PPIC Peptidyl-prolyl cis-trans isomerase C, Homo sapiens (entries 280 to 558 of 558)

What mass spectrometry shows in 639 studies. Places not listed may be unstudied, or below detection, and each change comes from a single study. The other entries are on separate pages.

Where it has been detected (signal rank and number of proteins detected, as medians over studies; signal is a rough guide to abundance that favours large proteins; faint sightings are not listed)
- SK-MEL-147 cells [#3700 of 8000 (1 study)]
- DKFZ-BT40 cells [#3100 of 5600 (1 study)]
- HEK293 cells [#3500 of 7200 (21 studies, middle half 2800 to 4200)]
- SK-HEP-1 cells [#2500 of 3600 (1 study)]
- SK-BR-3 cells [#3100 of 5600 (1 study)]
- SH-SY5Y cells [#3600 of 7500 (6 studies, 1800 to 4500)]
- HepG2 cells [#3700 of 7900 (10 studies, middle half 2500 to 4300)]
- NCI-H2030 cells [#3100 of 5600 (2 studies, 2200 to 4100)]
- proximal tubular epithelial cells [#3300 of 6400 (1 study)]
- cultured cancer cells [#3900 of 8300 (1 study)]
- A375R cells [#3200 of 5600 (1 study)]
- KM12 cells [#3500 of 6700 (1 study)]
- breast tumor [#3500 of 6700 (1 study)]
- RPTEC/TERT1 cells [#2700 of 4000 (1 study)]
- A375 cells [#3400 of 6200 (9 studies, middle half 2700 to 4100)]
- iPSC-derived dopaminergic neurons [#4000 of 8800 (1 study)]
- HCT-15 cells [#3300 of 5900 (2 studies, 2700 to 4000)]
- MDA-MB-231-LM2 cells [#3300 of 5600 (1 study)]
- HAP1 cells [#3700 of 7100 (7 studies, 2900 to 4200)]
- HUVEC-CS cells [#3400 of 5900 (1 study)]
- lung microvascular endothelial cells [#3000 of 4600 (1 study)]
- organotypic epidermis [#3600 of 6700 (1 study)]
- foreskin fibroblasts [#3000 of 4800 (1 study)]
- ovarian carcinoma [#2900 of 4400 (1 study)]
- Caco-2 cells (Homo sapiens with Severe acute respiratory syndrome coronavirus 2) [#3100 of 4900 (3 studies, 2300 to 3400)]
- thoracic aorta [#3600 of 6800 (1 study)]
- SW480 cells [#3600 of 6500 (5 studies, 2300 to 4600)]
- liver spheroids [#3400 of 5900 (1 study)]
- BJ-5ta cells [#3600 of 6400 (1 study)]
- LS1034 cells [#3900 of 7900 (1 study)]
- LS180 cells [#4600 of 11000 (1 study)]
- bladder cancer cell lines [#3100 of 4900 (1 study)]
- EBC-1 cells [#3800 of 7100 (1 study)]
- H4 cells [#3200 of 5100 (1 study)]
- breast [#3700 of 6600 (2 studies, 3400 to 4000)]
- Huh7 xenograft tumor (Homo sapiens with Mus musculus) [#3000 of 4400 (1 study)]
- myocardium [#3500 of 6000 (1 study)]
- HLE-B3 cells [#3100 of 4600 (1 study)]
- HFFF-TERT fibroblasts (Homo sapiens with Human betaherpesvirus 5) [#3600 of 6200 (1 study)]
- HPAC cells [#3600 of 6100 (1 study)]
- SK-MEL-28 cells [#3900 of 7000 (2 studies, 1800 to 5900)]
- transplanted colon organoids [#3800 of 6700 (1 study)]
- urothelial cells [#4100 of 7500 (1 study)]
- A549-hACE2 cells [#3800 of 6700 (1 study)]
- gastric cancer cell lines [#4100 of 7500 (1 study)]
- WM239A cells [#4000 of 7200 (1 study)]
- induced pluripotent stem cells [#4200 of 7900 (6 studies, 3800 to 6700)]
- RD cells [#4100 of 7700 (2 studies, 3500 to 4700)]
- urothelial cells (Homo sapiens with BK polyomavirus) [#4100 of 7500 (1 study)]
- 293T cells [#4100 of 7600 (1 study)]
- 293T cells (Homo sapiens with Severe acute respiratory syndrome coronavirus 2) [#4200 of 7600 (1 study)]
- monocyte-derived macrophages [#3600 of 5600 (2 studies, 2800 to 4400)]
- 1321N1 cells [#5000 of 11000 (1 study)]
- A549-ACE2 cells (Homo sapiens with Severe acute respiratory syndrome-related coronavirus) [#3300 of 4800 (1 study)]
- MD55A3 cells [#4200 of 7700 (1 study)]
- DKFZ-BT66 cells [#3700 of 5700 (1 study)]
- A549-hACE2 cells (Homo sapiens with Severe acute respiratory syndrome coronavirus 2) [#4000 of 6700 (1 study)]
- Panc 10.05 cells [#3600 of 5500 (1 study)]
- iPSC-derived astrocytes (Homo sapiens with JC polyomavirus) [#4300 of 7600 (1 study)]
- SNU-C5 cells (Homo sapiens with Escherichia coli) [#4700 of 9100 (1 study)]
- tumor pericytes [#3700 of 5600 (1 study)]
- SNU-C5 cells [#4400 of 8000 (1 study)]
- cervical squamous cell carcinoma cells [#4000 of 6300 (1 study)]
- Huh7 cells (Homo sapiens with Severe acute respiratory syndrome coronavirus 2) [#4400 of 7600 (1 study)]
- differentiated neural progenitor cells [#3900 of 5900 (1 study)]
- PNT1A cells [#3700 of 5300 (1 study)]
- ovarian clear cell carcinoma cells [#4000 of 6100 (1 study)]
- MEL202 R625G-DEG cells [#4600 of 7900 (1 study)]
- TT cells [#4600 of 8100 (1 study)]
- neural progenitor cells [#3900 of 5700 (1 study)]
- NCI-H660 cells [#5000 of 9500 (1 study)]
- jejunal enterocytes [#4200 of 6200 (1 study)]
- exocrine pancreas [#4400 of 6700 (1 study)]
- 1BR3-hTERT cells [#4600 of 7400 (1 study)]
- lung tumor [#4400 of 6800 (2 studies, 4300 to 4500)]
- LS174T cells [#4200 of 6000 (1 study)]
- A549-ACE2 cells [#4300 of 6300 (1 study)]
- A549-ACE2 cells (Homo sapiens with Severe acute respiratory syndrome coronavirus 2) [#4300 of 6300 (1 study)]
- renal proximal tubular epithelial cells (Homo sapiens with BK polyomavirus) [#4900 of 7500 (1 study)]
- colon goblet cells [#4700 of 6800 (1 study)]
- renal proximal tubular epithelial cells [#5200 of 7500 (1 study)]
- LNCaP cells [#5800 of 8800 (1 study)]
- embryoid bodies [#6100 of 8900 (1 study)]

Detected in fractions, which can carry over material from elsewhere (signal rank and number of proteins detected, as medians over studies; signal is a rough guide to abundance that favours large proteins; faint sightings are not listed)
- IMR-90 cells, soluble fraction [#100 of 7100 (1 study)]
- colorectal cancer organoids, culture medium [#150 of 3700 (1 study)]
- HEK293T cells, REEP5-positive ER membrane vesicles [#190 of 3700 (1 study)]
- SW480 cells, culture medium [#320 of 5100 (1 study)]
- THP-1 cells, culture medium [#210 of 2000 (1 study)]
- glioblastoma cells, mitochondria-associated membranes [#460 of 7500 (1 study)]
- bone marrow mesenchymal stromal cells, culture medium [#270 of 1900 (1 study)]
- HEK293T cells, culture medium [#240 of 1600 (1 study)]
- HBEC3-KT cells, culture medium [#130 of 460 (1 study)]
- HEK293T cells, SEC61b-positive ER membrane vesicles [#280 of 1700 (1 study)]
- urine, extracellular vesicles [#370 of 2800 (2 studies, 330 to 400)]
- H1975 cells, culture medium [#180 of 640 (1 study)]
- IMR-90 cells, insoluble fraction [#630 of 7300 (1 study)]
- PANC-1 cells, culture medium [#270 of 1200 (1 study)]
- stem cells from human exfoliated deciduous teeth, culture medium [#420 of 2100 (1 study)]
- MCF7 cells, membrane and organelle fraction [#390 of 1800 (1 study)]
- HCT116 cells, culture medium [#480 of 2500 (1 study)]
- HEK293F cells, microsomes [#620 of 3500 (1 study)]
- adipocytes, culture medium [#420 of 1600 (1 study)]
- fibroblasts, mitochondria-enriched membranes [#610 of 3100 (1 study)]
- nasal epithelial cells, mucus [#700 of 4000 (1 study)]
- umbilical vein endothelial cells, mitochondria (Homo sapiens with Acinetobacter baumannii) [#620 of 2600 (1 study)]
- HEK293T cells, microsomes [#1000 of 6400 (1 study)]
- bronchial epithelial cells, mucus [#800 of 4000 (1 study)]
- mesenchymal stromal cells, extracellular vesicles [#610 of 2200 (1 study)]
- U2OS cells, mitochondrial membranes [#800 of 3600 (1 study)]
- MDA-MB-231 cells, culture medium [#740 of 3000 (1 study)]
- glioblastoma cells, culture medium [#700 of 2400 (1 study)]
- engineered vascular tissue, ECM-enriched extract (guanidine) [#1300 of 7800 (1 study)]
- Expi293F cells, extracellular vesicles [#830 of 2900 (1 study)]
- HBEC34-KT cells, culture medium [#1200 of 5000 (1 study)]
- neuroblastoma xenograft, plasma membrane [#1200 of 4500 (1 study)]
- engineered vascular tissue, soluble extract [#1700 of 8100 (1 study)]
- HEK293 cells, mitochondria [#1700 of 7000 (2 studies, 1300 to 2000)]
- foreskin fibroblasts, cytoplasm [#1600 of 5900 (1 study)]
- LS1034 cells, culture medium [#1700 of 5700 (1 study)]

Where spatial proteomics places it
- endoplasmic reticulum (UniProt gives cytoplasm) [Flp-In 293 cells, MRC-5 cells, fibroblasts, HEK293 cells, SGBS adipocytes, A549 cells]
- nucleus (UniProt gives cytoplasm) [NCI-H1568 cells, NCI-H1975 cells, NCI-H2009 cells, NCI-H727 cells]

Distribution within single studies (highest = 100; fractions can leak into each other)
- central nervous system cancer cell lines 100, autonomic ganglia cancer cell lines 89, endometrium cancer cell lines 69, ovary cancer cell lines 57, down to haematopoietic and lymphoid cancer cell lines 7
- MCF7 cells 100, HCC70 cells 85, HCC1954 cells 58, HCC1569 cells 55, down to SK-BR-3 cells 39
- MCF7 cells 100, MDA-MB-157 cells 78, T47D cells 67, SUM149PT cells 59, down to HCC1419 cells 21
- HCC1937 cells 100, MDA-MB-453 cells 78, HCC2157 cells 75, MDA-MB-468 cells 64, down to SUM185PE cells 41
- hepatic stellate cells 100, liver sinusoidal endothelial cells 9, Kupffer cells 2, hepatocytes 1
- foreskin fibroblasts 100, embryoid bodies 46, embryonic stem cells 23
- RPMI-7951 cells 100, SH-4 cells 51, G-361 cells 36, A375 cells 35, down to SK-MEL-3 cells 11
- SEM cells 100, MHH-CALL-2 cells 80, COG-LL-355h cells 55, NALM-16 cells 51, down to RPMI-8402 cells 6
- KYSE-270 cells 100, SU.86.86 cells 65, TT cells 26
- iPSC-derived endothelial cells 100, HUVEC 78, induced pluripotent stem cells 14
- SK-N-AS cells 100, CAL-33 cells 87, HEK293T cells 77
- SNU-182 cells 100, SNU-387 cells 61, HuH-6 cells 41, PLC/PRF/5 cells 40, down to HepG2 cells 13
- MCF7 cells 100, LPS141 cells 43, A431 cells 35, NCI-H1975 cells 26, down to K562 cells 3
- MIA PaCa-2 cells 100, PANC-1 cells 83, HPAC cells 58, Panc 10.05 cells 47, down to AsPC-1 cells 9
- MCF7 cells 100, GAMG cells 49, U2OS cells 37, RKO cells 6, down to Jurkat cells 1
- SNU-182 cells 100, SNU-387 cells 61, Huh-6 cells 42, PLC/PRF/5 cells 40, down to PH5CH-LTm cells 11
- GIN28 cells 100, GIN8 cells 81, GIN31 cells 69, astrocytes 32
- fractions of HEK293T cells: REEP5-positive ER membrane vesicles 100, microsomes 15, whole 6
- fractions of HEK293T cells: SEC61b-positive ER membrane vesicles 100, microsomes 20, whole 7
- fractions of MDA-MB-231 cells: motile vesicles 100, large extracellular vesicles 82, blebbisomes 50, small extracellular vesicles 20

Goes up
- 6 Gy irradiation (48 h) vs untreated, in PBRM1 knockout cells [human 1BR3-hTERT immortalized fibroblasts]: 1.8-fold (n=2)
- vemurafenib (24 h) vs untreated [human A375 melanoma cells]: 2.1-fold (n=3)
- gefitinib (48 h) vs untreated, both with control siRNA [human A431 epidermoid carcinoma cells]: 1.3-fold (n=3)
- osteogenic induction for 14 days vs growth medium (day 0), control shRNA cells [human ASC/TERT1 adipose-derived mesenchymal stem cells carrying a control shRNA vector]: 1.7-fold (n=3)
- triple-negative breast tumor vs matched adjacent non-tumor tissue [surgically resected breast tissue from patients with triple-negative breast cancer]: 3.8-fold (n=9)
- schizophrenia patient-derived vs healthy control-derived [cerebral organoids (35-40 days in vitro) differentiated from human induced pluripotent stem cells]: 1.3-fold (n=8)
- Torin plus ATR inhibitor vs Torin alone [cultured human cells (FamC set)]: 1.4-fold (n=4)
- TXNIP knockout vs non-targeting control [serum-free conditioned medium (secretome) of human DLD1 colorectal cancer cells]: 1.9-fold (n=3)
- embryoid body differentiation vs undifferentiated stem cells [embryoid bodies differentiated from human HS980 embryonic stem cells vs human HS980 embryonic stem cells]: 1.9-fold (n=3)
- YRDC knockdown vs control knockdown, both in high threonine medium [human GSC456 glioblastoma stem cells]: 2.1-fold (n=4)
- chloroquine vs untreated [human Hap1 cells]: 1.5-fold (n=2)
- CSC-enriched spheroids in serum-free 3D culture vs adherent parental cells in serum-containing medium [human HCT116 colorectal cancer cells]: 20-fold (n=3)
- ATP5F1B knockout vs wild type [human HEK293 cells]: 2.5-fold (n=3)
- SDHA knockout vs control [human HEK293 cells]: 1.8-fold (n=3)
- chronic heat stress 39 °C for 4 days vs 37 °C, wild type [human HEK293T cells]: 1.9-fold (n=3)
- chronic heat stress 39 °C for 4 days vs 37 °C, Hsp90α knockout [human HEK293T cells]: 1.9-fold (n=3)
- chronic heat stress 39 °C for 4 days vs 37 °C, Hsp90β knockout [human HEK293T cells]: 1.9-fold (n=3)
- NDUFA8 knockout vs wild type [human HEK293T cells]: 1.6-fold (n=3)
- NDUFB10 knockout vs wild type [human HEK293T cells]: 1.7-fold (n=3)
- MG132 vs DMSO in cysteine-free medium [human HEK293T cells]: 3.1-fold (n=4)
- MLN4924 vs DMSO in cysteine-free medium [human HEK293T cells]: 2.8-fold (n=4)
- two weeks vs one week in culture, untreated [3D spheroids of primary human hepatocytes]: 2.2-fold (n=3)
- miR-940 overexpression vs control pre-miR transfection [human HT-1080 fibrosarcoma cells]: 1.9-fold (n=4)
- PHD2 and GSTP1 double knockout vs control [human HT29 colorectal cancer cells]: 1.9-fold (n=3)
- 10 µM DUBTAC A1 (48 h) vs DMSO [human Huh7 cells]: 1.6-fold (n=3)
- replicative senescent vs proliferative [NP-40-insoluble fraction of human IMR90 lung fibroblasts]: 2.2-fold (n=4)
- replicative senescent vs proliferative, both ATP-supplemented [NP-40-insoluble fraction of human IMR90 lung fibroblasts]: 2-fold (n=4)
- serum starvation (0.01% FBS, 1 day) vs complete medium [proliferative early-passage human IMR90 lung fibroblasts]: 1.5-fold (n=3)
- induced hepatocytes vs iPSCs, both control [induced hepatocytes differentiated from human iPSCs in culture vs human induced pluripotent stem cells]: 2.6-fold (n=5)
- day 1 vs day 0 of neuronal differentiation [H9 human embryonic stem cells differentiating into induced neurons by NGN2 induction]: 1.6-fold (n=2)
- day 2 vs day 0 of neuronal differentiation [H9 human embryonic stem cells differentiating into induced neurons by NGN2 induction]: 2.2-fold (n=2)
- day 60 vs day 5 of maturation, wild type [human iPSC-derived cardiomyocytes]: 7.7-fold (n=3)
- day 60 vs day 5 of maturation, cTnC D65A mutant [human iPSC-derived cardiomyocytes]: 13-fold (n=3)
- iPSC-derived endothelial cells (day 21) vs undifferentiated iPSCs [human iPSC-derived endothelial cells vs human induced pluripotent stem cells]: 7.2-fold (n=3)
- day 17 of differentiation vs day 0 [human induced pluripotent stem cells differentiated into keratinocytes in culture]: 5.2-fold (n=5)
- day 4 of differentiation vs day 0 iPSCs [human Ff-I01 iPSCs differentiated into hepatocyte-like cells in 2D culture]: 4.1-fold (n=2)
- day 7 of differentiation vs day 0 iPSCs [human Ff-I01 iPSCs differentiated into hepatocyte-like cells in 2D culture]: 12-fold (n=3)
- day 9 of differentiation vs day 0 iPSCs [human Ff-I01 iPSCs differentiated into hepatocyte-like cells in 2D culture]: 15-fold (n=3)
- day 11 of differentiation vs day 0 iPSCs [human Ff-I01 iPSCs differentiated into hepatocyte-like cells in 2D culture]: 13-fold (n=3); this study has 3 more such comparisons
- imatinib-resistant ImR vs parental K562, both drug-free [human K562 chronic myeloid leukemia cells and their imatinib-resistant derivative ImR]: 2.4-fold (n=4)
- differentiation day 2 (48 h) vs proliferating myoblasts (day -1) [immortalized human KM155C25 skeletal muscle satellite cells]: 1.4-fold (n=3)
- differentiation day 3 (72 h) vs proliferating myoblasts (day -1) [immortalized human KM155C25 skeletal muscle satellite cells]: 1.6-fold (n=3)
- differentiation day 4 (96 h) vs proliferating myoblasts (day -1) [immortalized human KM155C25 skeletal muscle satellite cells]: 1.8-fold (n=3)
- 10 nM R1881 vs ethanol vehicle [human LNCaP cells grown in charcoal-stripped serum medium]: 3.9-fold (n=3)
- lung tumor vs normal tumor-adjacent tissue [lung tissue of non-small cell lung cancer patients]: 2.4-fold (n=25)
- TGF-β1 (10 days) vs untreated [human MCF10A cells]: 2.2-fold (n=2)
- palbociclib (7 days) vs DMSO, in serum-containing medium [human MDA-MB-231 breast cancer cells]: 1.9-fold (n=2)
- palbociclib (7 days) vs DMSO, serum-free medium for the last 24 h [human MDA-MB-231 breast cancer cells]: 1.9-fold (n=3)
- radioresistant vs parental (radiosensitive) [human MDA-MB-231 triple-negative breast cancer cells]: 2-fold (n=3)
- pomalidomide (24 h) vs DMSO [human MM.1S multiple myeloma cells]: 1.9-fold (n=2)
- YKL-06-102 (24 h) vs DMSO [human MM.1S multiple myeloma cells]: 2.6-fold (n=2)
- day 10 vs day 1 of differentiation, with IGF1 [primary human myotubes differentiated in culture from skeletal muscle myoblasts in serum-free medium]: 1.7-fold (n=4)
- ONECUT2 induction with doxycycline vs uninduced [human NCI-H510 small cell lung cancer cells with doxycycline-inducible ONECUT2]: 3-fold (n=4)
- DOT1L inhibitor plus EZH2 inhibitor vs DMSO [human OCI-Ly18 diffuse large B cell lymphoma cells]: 2.3-fold (n=4)
- RMC-7977 (168 h) vs DMSO [human PANC-1 pancreatic cancer cells]: 1.7-fold (n=3)
- day 59 duct-like organoids vs day 13 pancreatic progenitors [pancreatic cells differentiated in vitro from human embryonic stem cell line HUES8]: 1.7-fold (n=3)
- crenolanib vs PDGFB [conditioned medium of human pancreatic stellate cells]: 1.7-fold (n=3)
- signet ring carcinoma cells vs non-cancerous epithelial cells [laser-microdissected cells from formalin-fixed prostate tissue of a patient with signet ring cell carcinoma]: 3.3-fold (n=3)
- day 18 vs day 0 of neuronal induction, 2D culture [human ReNcell neural stem cells differentiated into neurons]: 1.5-fold (n=2)
- palbociclib 6 days vs 2 days [human RPE1 cells arrested in G1 with palbociclib]: 1.6-fold (n=3)
- palbociclib alone (enlarged) vs palbociclib plus Torin1 for 6 days [human RPE1 cells arrested in G1 with palbociclib]: 1.7-fold (n=3)
- heterozygous USP7 knockout vs wild type, undifferentiated [human SH-SY5Y neuroblastoma cells]: 1.5-fold (n=3)
- retinoic acid in 10% FBS for 6 days vs undifferentiated [human SH-SY5Y neuroblastoma cells]: 2.6-fold (n=3)
- retinoic acid then retinoic acid plus TPA in 10% FBS for 6 days vs undifferentiated [human SH-SY5Y neuroblastoma cells]: 2.1-fold (n=3)
- retinoic acid then retinoic acid plus TPA in 3% FBS for 6 days vs undifferentiated [human SH-SY5Y neuroblastoma cells]: 2.1-fold (n=3)
- 500 nM decitabine vs untreated [human SKOV3-IP1 ovarian cancer cells]: 1.9-fold (n=3)
- MVA infection (12 h) vs mock-infected (12 h) [PMA-differentiated human THP-1 macrophages]: 1.5-fold (n=2)
- MVA infection with cytosine arabinoside (12 h) vs mock-infected (12 h) [PMA-differentiated human THP-1 macrophages]: 1.6-fold (n=2)
- PMA-differentiated M0 macrophages vs undifferentiated THP-1 monocytes [PMA-differentiated human THP-1 macrophages vs human THP-1 cells]: 2.8-fold (n=3)
- 2% DMSO vs N2B27 medium without DMSO [human naive pluripotent stem cells differentiated in 2D culture toward trophectoderm]: 3.3-fold
- GRASP55 knockout vs wild type [secreted proteins in culture medium of human WI-26 fibroblasts]: 1.9-fold (n=4)
- aging vs control [human WI-38 fibroblast cells]: 2.1-fold

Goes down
- 22Rv1 prostate cancer cells vs benign RWPE-1 cells, both in MEM [human 22Rv1 prostate cancer cells vs human RWPE-1 benign prostate epithelial cells]: 1.9-fold (n=3)
- SARS-CoV-2 infection vs mock [primary human brain astrocytes cultured from healthy cortical tissue]: 1.5-fold (n=3)
- HIV-1 and SARS-CoV-2 co-infection vs mock [primary human brain astrocytes cultured from healthy cortical tissue]: 1.4-fold (n=3)
- BT-549 triple-negative breast cancer cells vs non-tumorigenic MCF-10A cells [human BT-549 breast cancer cells vs human MCF-10A breast epithelial cells]: 1.7-fold (n=9)
- SARS-CoV-2 infection (24 h) vs mock [human Calu-3 cells]: 1.4-fold (n=3)
- day 43 vs day 0 of differentiation [human cerebral organoids derived from stem cells]: 1.6-fold (n=4)
- day 70 vs day 0 of differentiation [human cerebral organoids derived from stem cells]: 1.7-fold (n=4)
- day 120 vs day 0 of differentiation [human cerebral organoids derived from stem cells]: 1.9-fold (n=4)
- subarachnoid hemorrhage vs control [cerebrospinal fluid from human patients]: 1.9-fold (n=4)
- Torin vs DMSO [cultured human cells (FamC set)]: 1.5-fold (n=4)
- rosiglitazone vs solvent control [adipocytes differentiated in culture from stromal vascular fraction cells of human subcutaneous adipose tissue]: 1.9-fold (n=7)
- chronic heat stress 39 °C for 1 day vs 37 °C, wild type [human HEK293T cells]: 1.5-fold (n=3)
- 25 µM mitragynine (24 h) vs DMSO vehicle [human HT-29 colorectal adenocarcinoma cells]: 2.1-fold (n=5)
- 50 µM mitragynine (24 h) vs DMSO vehicle [human HT-29 colorectal adenocarcinoma cells]: 2.7-fold (n=5)
- 5 uM alpha-amanitin (24 h) vs DMSO control [secretome (conditioned medium) of human Huh-7 cells]: 1.9-fold (n=2)
- day 6 vs day 0 of neuronal differentiation [H9 human embryonic stem cells differentiating into induced neurons by NGN2 induction]: 1.5-fold (n=2)
- day 8 vs day 0 of neuronal differentiation [H9 human embryonic stem cells differentiating into induced neurons by NGN2 induction]: 2.4-fold (n=2)
- day 10 vs day 0 of neuronal differentiation [H9 human embryonic stem cells differentiating into induced neurons by NGN2 induction]: 3.5-fold (n=2)
- day 12 vs day 0 of neuronal differentiation [H9 human embryonic stem cells differentiating into induced neurons by NGN2 induction]: 5.6-fold (n=2)
- day 7 of neuronal induction vs undifferentiated iPSCs [human iPSC-derived cells carrying doxycycline-inducible NGN2, cultured feeder-free]: 3.3-fold (n=3)
- day 14 of neuronal induction vs undifferentiated iPSCs [human iPSC-derived cells carrying doxycycline-inducible NGN2, cultured feeder-free]: 2.9-fold (n=3)
- iPSC 201B7 vs parental dermal fibroblasts [human induced pluripotent stem cells 201B7 vs human dermal fibroblasts HDF1388 in culture]: 17-fold (n=3)
- hepatocellular carcinoma vs intrahepatic cholangiocarcinoma on normal liver [fresh-frozen tumour tissue from patients with liver or bile duct cancers]: 2.8-fold (n=6)
- LNCaP prostate cancer cells vs benign RWPE-1 cells, both in MEM [human LNCaP prostate cancer cells vs human RWPE-1 benign prostate epithelial cells]: 7-fold (n=3)
- cisplatin-resistant vs cisplatin-sensitive [human MDA-MB-231 triple-negative breast cancer cells]: 1.6-fold (n=3)
- palbociclib (7 days) vs DMSO [serum-free culture medium of human MDA-MB-231 breast cancer cells]: 1.4-fold (n=3)
- MDA-MB-231 triple-negative breast cancer cells vs non-tumorigenic MCF-10A cells [human MDA-MB-231 breast cancer cells vs human MCF-10A breast epithelial cells]: 11-fold (n=9)
- radioresistant OE33R vs parental radiosensitive OE33P [human OE33 oesophageal adenocarcinoma cells]: 1.5-fold (n=4)
- PC3 prostate cancer cells vs benign RWPE-1 cells, both in MEM [human PC3 prostate cancer cells vs human RWPE-1 benign prostate epithelial cells]: 1.6-fold (n=3)
- STAU1 knockdown vs control [human RD embryonal rhabdomyosarcoma cells]: 1.5-fold (n=3)
- enlarged cells vs contact-inhibited cells, both in palbociclib for 6 days [human RPE1 cells arrested in G1 with palbociclib]: 1.7-fold (n=3)
- rosiglitazone vs DMSO (8 days) [in vitro differentiated human SGBS adipocytes]: 1.7-fold (n=3)
- 10 µM TBBPS vs DMSO (8 days) [in vitro differentiated human SGBS adipocytes]: 1.5-fold (n=4)
- differentiated vs undifferentiated, wild type [human SH-SY5Y neuroblastoma cells]: 2.1-fold (n=3)
- periprosthetic joint infection vs non-infectious arthroplasty failure [sonicate fluid from arthroplasty components removed at revision surgery from people]: 2.2-fold (n=24)
- MZ1-resistant vs parental [human SUM159 breast cancer cells]: 2-fold (n=4)
- SW620 vs SW480 cells [human SW620 colorectal adenocarcinoma cells vs human SW480 colorectal adenocarcinoma cells]: 2.5-fold (n=3)
- Semliki Forest virus infection vs mock [human THP-1 cells]: 1.6-fold (n=4)
- TNF plus cycloheximide (4 h) vs before treatment [culture supernatant of human THP-1 cells]: 2.4-fold (n=4)
- TNF plus cycloheximide (24 h) vs before treatment [culture supernatant of human THP-1 cells]: 2.8-fold (n=4)
- CPSF6 knockdown vs non-silencing control, both at 32 °C [human U-2 OS osteosarcoma cells]: 1.9-fold (n=4)
- 32 °C vs 37 °C in non-silencing control cells [human U-2 OS osteosarcoma cells]: 2.4-fold (n=4)
- 32 °C vs 37 °C in CPSF6 knockdown cells [human U-2 OS osteosarcoma cells]: 3.3-fold (n=4)
- olaparib vs DMSO, both ARH3 knockout with 90 min H2O2 [chromatin fraction of human U2OS ARH3 knockout cells]: 1.8-fold (n=4)
- TBXT-inhibiting DARPin D4 vs control DARPin E3_5, both with non-targeting sgRNA [human UM-Chor1 chordoma cells expressing Cas9]: 1.7-fold (n=3)
- TBXT-inhibiting DARPin D4 vs control DARPin E3_5, both with IGFBP3 knockout [human UM-Chor1 chordoma cells expressing Cas9]: 2-fold (n=3)
- recipients 4 weeks after transplantation vs donors before transplantation [urine of people in living kidney transplantation]: 2.1-fold (n=23)

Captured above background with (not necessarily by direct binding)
- EMC1-myc (Bpa variants) pull-down vs empty vector control [anti-myc pull-downs from human HEK293T cells]: 3.2-fold (n=4)

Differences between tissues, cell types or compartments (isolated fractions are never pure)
- blood outgrowth endothelial cells vs umbilical vein endothelial cells, both untreated [Homo sapiens]: 2.8-fold higher (n=3)
- cancer-associated fibroblasts vs cancer cell lines [Homo sapiens]: 3.9-fold higher (n=3)
- foreskin fibroblasts vs HS980 embryonic stem cells [Homo sapiens]: 4.4-fold higher (n=3)
- nuclear vs cytoplasmic fraction, mock-infected [Homo sapiens foreskin fibroblasts]: 7.9-fold lower (n=3)
- immortalized HCMEC/D3 cells vs primary HBMVEC [Homo sapiens]: 1.8-fold lower (n=3)
- nuclear fraction vs cytoplasmic fraction [Homo sapiens HEK293F cells]: 3.6-fold lower (n=4)
- microsomes vs cell lysate [human HEK293T cells expressing cleavable epitope-tagged REEP5]: 2.4-fold higher (n=3)
- microsomes vs cell lysate [human HEK293T cells expressing cleavable epitope-tagged SEC61b]: 2.5-fold higher (n=3)
- hepatic stellate cells vs hepatocytes [Homo sapiens]: 74-fold higher (n=3)
- HUVECs vs iPSCs [Homo sapiens]: 5.3-fold higher (n=3)
- liver sinusoidal endothelial cells vs hepatocytes [Homo sapiens]: 6.4-fold higher (n=3)
- MoVes vs small EVs [extracellular vesicles from human MDA-MB-231 breast cancer cells]: 4.9-fold higher (n=3)
- ductal organoids vs exocrine tissue [Homo sapiens]: 12-fold higher (n=2)
- stroma vs tumor epithelium [Homo sapiens]: 2.3-fold higher (n=15)
- PC3 vs 22RV1 cells, both vehicle controls in full medium [Homo sapiens]: 3.2-fold lower (n=2)
- subacromial bursa vs supraspinatus tendon [Homo sapiens]: 2.4-fold lower (n=7)
- fibroblast-like synoviocytes vs mesenchymal stromal cells [Homo sapiens]: 2.5-fold lower (n=5)
- whole adipose tissue vs stromal vascular fraction [Homo sapiens]: 1.5-fold higher (n=7)